Carnitine O-acetyltransferase (Crat), Rattus norvegicus [Q704S8]

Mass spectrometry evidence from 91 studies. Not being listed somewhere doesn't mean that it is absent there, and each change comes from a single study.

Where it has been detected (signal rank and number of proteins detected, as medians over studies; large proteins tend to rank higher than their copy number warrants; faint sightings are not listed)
* spermatocytes; rank 49 of 4300 (1 study)
* spermatids; rank 53 of 4200 (1 study)
* left ventricle; rank 160 of 5400 (1 study)
* heart ventricle; rank 150 of 2100 (1 study)
* right ventricle; rank 190 of 3200 (2 studies, 160 to 220)
* heart left ventricle; rank 200 of 3300 (5 studies, 73 to 270)
* heart; rank 220 of 2100 (14 studies, middle half 180 to 290)
* right atrium; rank 420 of 5700 (1 study)
* left atrium; rank 430 of 5600 (1 study)
* lateral septum; rank 360 of 3800 (1 study)
* testis; rank 370 of 3000 (4 studies, 330 to 690)
* muscle; rank 300 of 1400 (1 study)
* Sertoli cells; rank 680 of 4400 (1 study)
* gastrocnemius muscle; rank 210 of 400 (1 study)
* plantaris muscle; rank 360 of 1100 (1 study)
* cardiomyocytes; rank 650 of 3500 (4 studies, 380 to 1800)
* kidney tubules; rank 870 of 5900 (1 study)
* atrial cardiomyocytes; rank 780 of 4400 (1 study)
* skeletal muscle; rank 630 of 2600 (2 studies, 330 to 920)
* cerebellar white matter; rank 860 of 4900 (1 study)
* kidney; rank 850 of 4000 (6 studies, 670 to 1400)
* cerebellum molecular layer; rank 1000 of 5100 (1 study)
* glomerulus; rank 1200 of 6200 (1 study)
* tibialis anterior muscle; rank 400 of 640 (1 study)
* frontal cortex; rank 1300 of 5800 (2 studies, 920 to 1600)
* neurointermediate lobe of pituitary; rank 1500 of 7400 (2 studies, 920 to 2100)
* medial amygdala; rank 1200 of 4500 (1 study)
* cortical neurons; rank 1300 of 4700 (1 study)
* spinal cord; rank 1400 of 5500 (4 studies, 840 to 1700)
* hippocampus; rank 1300 of 4400 (9 studies, middle half 1000 to 1800)
* cochlea; rank 1000 of 2000 (1 study)
* medial prefrontal cortex; rank 1500 of 4500 (1 study)
* brain; rank 1400 of 3000 (8 studies, middle half 1300 to 1400)
* bone marrow mesenchymal stromal cells; rank 2200 of 7300 (1 study)
* oligodendrocyte precursor cells; rank 1500 of 3400 (1 study)
* liver; rank 1600 of 3500 (8 studies, middle half 1300 to 2200)
* submandibular gland; rank 1900 of 4700 (1 study)
* neocortex; rank 1700 of 3300 (1 study)
* trigeminal ganglion; rank 2100 of 4800 (1 study)
* cardiomyocyte-neuron co-culture; rank 1500 of 2500 (1 study)
* cultured neuronal cells; rank 2400 of 6300 (1 study)
* cardiac fibroblasts; rank 1600 of 2800 (1 study)
* nucleus accumbens; rank 2400 of 5900 (2 studies, 1100 to 3700)
* cerebral cortex; rank 2000 of 3900 (1 study)
* INS-1 832/13 cells; rank 1900 of 3200 (1 study)
* prostate; rank 2100 of 3900 (1 study)
* INS-1E cells; rank 3600 of 10000 (1 study)
* thymus; rank 2300 of 3800 (1 study)
* PC12 cells; rank 2300 of 3700 (2 studies, 2200 to 2400)
* INS-1 cells; rank 2700 of 5000 (1 study)
* NR8383 cells; rank 3300 of 6000 (1 study)

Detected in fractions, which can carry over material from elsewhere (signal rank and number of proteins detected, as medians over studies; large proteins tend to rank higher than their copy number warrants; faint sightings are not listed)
* right ventricle, mitochondria; rank 120 of 2500 (1 study)
* heart, mitochondria; rank 160 of 790 (1 study)
* spermatids, manchette; rank 250 of 1700 (1 study)
* frontal cortex, synaptosomes; rank 600 of 6700 (1 study)
* cultured neurons, membranes; rank 500 of 2300 (1 study)
* hippocampus, synaptosomes; rank 610 of 2100 (1 study)
* INS-1E cells, membranes; rank 1600 of 9300 (1 study)
* hippocampus, synaptoneurosomes; rank 1100 of 3800 (1 study)

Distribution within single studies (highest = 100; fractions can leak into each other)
* left ventricle 100, right ventricle 95, right atrium 20, left atrium 19
* heart 100, skeletal muscle 63, testis 51, kidney 15, down to spleen 1
* testis 100, skeletal muscle 69, kidney 44, lung 8
* fractions of INS-1E cells: membranes 100, whole 36, nucleus 15

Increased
* 7-day myotubes vs undifferentiated myoblasts — membrane-enriched fraction of rat L6 myoblast cell line differentiated into myotubes — 1.5× (n=3)
* pregnancy (day 18 of gestation) vs non-pregnant — liver of adult female Wistar rats — 1.6× (n=7)
* 2 µM tebufenpyrad (24 h) vs DMSO solvent control — primary rat hepatocytes in culture — 2.3× (n=3)

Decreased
* myocardial infarction vs sham operation, 15 days after operation — heart tissue of rats — 2.8× (n=3)
* 15 days vs day of myocardial infarction, untreated — heart tissue of rats — 2.3× (n=3)
* Tbx18 transduction vs GFP transduction — neonatal rat ventricular myocytes in culture — 1.3× (n=5)

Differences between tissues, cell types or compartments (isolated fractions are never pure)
* cardiac fibroblasts vs cardiomyocytes — Rattus norvegicus — 3.5× lower (n=3)
* membrane fraction vs total lysate — Rattus norvegicus INS-1E cells — 2.3× higher (n=3)
* nucleus vs total lysate — Rattus norvegicus INS-1E cells — 2.6× lower (n=3)
* kidney vs lung — Rattus norvegicus — 10× higher (n=8, technical repeats)
* tubules vs glomeruli, after ex vivo perifusion — Rattus norvegicus — 1.9× higher (n=3)
* left atrium vs left ventricle — heart tissue of rats — 5× lower (n=3)
* liver vs brain — Rattus norvegicus — 2.9× lower (n=8, technical repeats)
* lung vs kidney — Rattus norvegicus — 6× lower (n=4)
* skeletal muscle vs liver, both fresh frozen — Rattus norvegicus — 6.3× higher (n=4)
* right atrium vs right ventricle — heart tissue of rats — 4.6× lower (n=3)
* leg muscle vs kidney — Rattus norvegicus — 1.7× higher (n=4)
* testis vs liver, both fresh frozen — Rattus norvegicus — 5.6× higher (n=4)
* testis vs kidney — Rattus norvegicus — 2.2× higher (n=4)